**CDC42BPB, Non-specific serine/threonine protein kinase in Gallus gallus**

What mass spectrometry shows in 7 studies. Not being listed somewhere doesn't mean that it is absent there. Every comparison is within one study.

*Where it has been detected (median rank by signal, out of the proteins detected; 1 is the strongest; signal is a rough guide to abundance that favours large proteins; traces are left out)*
- embryonic fibroblasts: no. 420 of 2300 (1 study)
- bursa of Fabricius (Gallus gallus with Reticuloendotheliosis virus): no. 1300 of 5600 (1 study)
- brain: no. 1800 of 6300 (1 study)
- chondrogenic micromass culture: no. 2400 of 5900 (1 study)
- liver: no. 3000 of 5300 (1 study)
- midbrain: no. 3200 of 5800 (1 study)
- DT40 cells: no. 3900 of 6100 (1 study)

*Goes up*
- day 15 vs day 1 of chondrogenic culture — chondrogenic micromass cultures from chicken embryonic limb bud chondroprogenitor cells — 2-fold (n=3)